== Lipids and lipophilic metabolites in EDTA plasma from healthy children and adolescents (positive-mode late-eluting LC-MS) ==

Fasting EDTA plasma from children and adolescents without autoimmune or organic gastrointestinal disease, the reference group of a juvenile idiopathic arthritis study, was extracted with methanol. This reversed-phase LC-MS/MS method in positive ion mode detects later-eluting, more hydrophobic species such as phospholipids, sphingolipids, long-chain acylcarnitines and fat-soluble vitamins.

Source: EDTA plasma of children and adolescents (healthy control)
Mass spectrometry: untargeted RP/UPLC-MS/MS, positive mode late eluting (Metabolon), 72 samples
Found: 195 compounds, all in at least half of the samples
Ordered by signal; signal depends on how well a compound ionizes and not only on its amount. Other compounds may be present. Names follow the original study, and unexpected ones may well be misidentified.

PC 16:0/18:2
PC 18:0/18:2 (tentative)
PC 16:0/18:1
SM 18:1;O2/24:1 or SM 18:2;O2/24:0 (tentative)
PC 16:0/20:4
PC 18:0/20:4
LPC 16:0
SM 34:1;O2
SM 18:1;O2/22:0 (tentative)
alpha-Tocopherol
PC 18:0/18:1
Cholesterol
SM 18:1;O2/24:0
PC 16:0/22:6
SM 42:3;O2 (tentative)
LPC 18:2
SM 18:1;O2/22:1 or SM 18:2;O2/22:0 or SM 16:1;O2/24:1 (tentative)
LPC 18:0
SM 18:1;O2/23:0 (tentative)
LPC 18:1
SM 38:1;O2 (tentative)
SM 18:2;O2/16:0 or SM 18:1;O2/16:1 (tentative)
SM 41:2;O2 (tentative)
PC 18:2/18:2
SM 18:1;O2/18:0
PC 18:0/22:6
gamma-Tocopherol or beta-Tocopherol
SM 18:1;O2/14:0 or SM 16:1;O2/16:0 (tentative)
SM 39:1;O2 (tentative)
Bilirubin
PC 16:0/16:1 (tentative)
PI 18:0/20:4
LPC 20:4 (tentative)
SM 33:1;O2 (tentative)
SM 18:1;O2/18:1 or SM 18:2;O2/18:0
PE 18:0/20:4
PC 18:2/20:4 (tentative)
DG 18:2_18:2 (tentative)
PC 16:0/16:0
PC P-16:0/18:2 (tentative)
SM 18:0;O2/16:0 (tentative)
PE 18:0/18:2 (tentative)
PE P-18:0/20:4 (tentative)
DG 18:1_18:2
PC P-16:0/20:4 (tentative)
cis-3,4-Methyleneheptanoylcarnitine
SM 35:1;O2
SM 38:2;O2 (tentative)
PE P-18:0/18:2 (tentative)
SM 18:2;O2/24:2 (tentative)
PE 18:0/18:1
PC 18:1/22:6 (tentative)
SM 37:1;O2 (tentative)
PI 18:0/18:2
Retinol
PC 16:0/18:0
SM 36:0;O2 (tentative)
PC P-16:0/18:1 (tentative)
LPC 16:1 (tentative)
LPE 18:2 (tentative)
Cer 18:1;O2/16:0
CAR 10:1
PC P-16:0/16:0 (tentative)
PE P-16:0/20:4 (tentative)
LacCer 18:1;O2/16:0
PE 16:0/18:1
CAR 18:1
HexCer 18:1;O2/16:0
HexCer 18:1;O2/24:1 (tentative)
SM 40:3;O2 (tentative)
CAR 16:0
PE 16:0/20:4 (tentative)
CAR 10:0
SM 18:2;O2/23:1 (tentative)
PE 16:0/18:2
LPE 20:4 (tentative)
Cer 42:3;O2 (tentative)
Carotene diol
CAR 18:2 (tentative)
LPE 18:1
DG 16:0_18:2 (tentative)
SM 39:2;O2 (tentative)
SM 18:0;O2/22:0 (tentative)
CAR 12:1
LPE 18:0
CAR 14:1 (tentative)
Bilirubin (tentative)
PC 14:0/20:4 (tentative)
PC 14:0/16:0
CAR 8:0
SM 18:2;O2/18:1 (tentative)
DG 18:1_18:1 (tentative)
Cer 18:2;O2/22:0 (tentative)
SM 43:1;O2 (tentative)
DG 18:2_20:4 (tentative)
PI 16:0/18:2
Cer 38:1;O2 (tentative)
SM 38:0;O2 (tentative)
PE P-18:0/18:1
SM 32:2;O2 (tentative)
DG 18:1_20:4 (tentative)
PE 18:1/18:2 (tentative)
LPE 16:0
DG 18:2_18:3 (tentative)
CAR 12:0
PE 18:1/20:4 (tentative)
PE P-16:0/18:1 (tentative)
PE 16:0/22:6 (tentative)
Cer 18:1;O2/18:0 (tentative)
CAR 18:0
PC 18:2/18:3 (tentative)
LPC P-16:0 (tentative)
Heme
beta-Cryptoxanthin
PI 16:0/18:1 (tentative)
LacCer 18:1;O2/24:1 (tentative)
PE P-16:0/18:2 (tentative)
LPC 18:3 (tentative)
CAR 11:1
Biliverdin
SM 18:0;O2/14:0 (tentative)
CAR 16:1 (tentative)
DG 34:3 (tentative)
PE 18:0/22:6 (tentative)
CAR 14:0
PI 18:0/18:1 (tentative)
HexCer 18:2;O2/22:0 (tentative)
SM 18:1;O2/16:0;O (tentative)
PS 18:0_18:1
CAR 10:0;OH
Sphingosine 1-phosphate
CAR 24:0 (tentative)
CAR 26:0 (tentative)
HexCer 18:1;O2/18:0
Cer 40:2;O2 (tentative)
PC P-16:0/16:1 (tentative)
Cer 18:0;O2/16:0
SM 38:3;O2 (tentative)
HexCer 18:1;O2/24:1;OH (tentative)
SM 31:1;O2 (tentative)
PC 16:1/18:3 (tentative)
PS 18:0/20:4
DG 16:1_18:2 (tentative)
delta-Tocopherol
CAR 26:1 (tentative)
DG 16:0_18:1 (tentative)
Cer 18:2;O2/18:0 (tentative)
CAR 18:1;DC (tentative)
CAR 18:3 (tentative)
Cer 18:2;O2/16:0 (tentative)
LPE P-18:0 (tentative)
SM 33:2;O2 (tentative)
LacCer 18:1;O2/22:0 (tentative)
DG 18:2_22:6 (tentative)
HexCer 18:2;O2/23:0 (tentative)
LPE P-16:0 (tentative)
PE-Cer 18:1;O2/16:0
Cer 18:0;O2/18:0 (tentative)
DG 16:0_18:3 (tentative)
CAR 18:0;DC (tentative)
Campesterol
Cholest-4-en-3-one
DG 16:1_20:4 (tentative)
Linoleoylcholine (tentative)
CAR 20:1 (tentative)
Stearoyl ethanolamide
Cer 32:1;O2 (tentative)
PE 18:2_18:2 (tentative)
Palmitoylcholine
CAR 20:4
Sphingosine
CAR 17:0 (tentative)
CAR 20:3 (tentative)
Cer 35:1;O2 (tentative)
CAR 20:2 (tentative)
CAR 18:1;OH
Sphingadienine
Arachidonoylcholine
2-Aminooctanoic acid
CAR 20:0 (tentative)
DG 18:0/20:4 (tentative)
Sphinganine
Oleoyl ethanolamide
CAR 24:1 (tentative)
LPE P-18:1 (tentative)
Oleoylcholine
HexCer 18:1;O2/23:1 or HexCer 17:1;O2/24:1 (tentative)
Sphinganine 1-phosphate
DG 16:0_20:4 (tentative)
Retinal
CAR 9:0
CAR 22:0 (tentative)
Thyroxine
PE 16:0_18:0 (tentative)
Arachidonoyl ethanolamide

Phosphatidylcholines pairing palmitic or stearic acid with linoleic, oleic or arachidonic acid rank highest, interspersed with sphingomyelins and lysophosphatidylcholines, matching the phospholipid makeup of plasma lipoproteins. Alpha-tocopherol and cholesterol also rank near the top. Sphingoid bases and their phosphates, including sphingosine 1-phosphate and sphinganine 1-phosphate, are detected but rank low.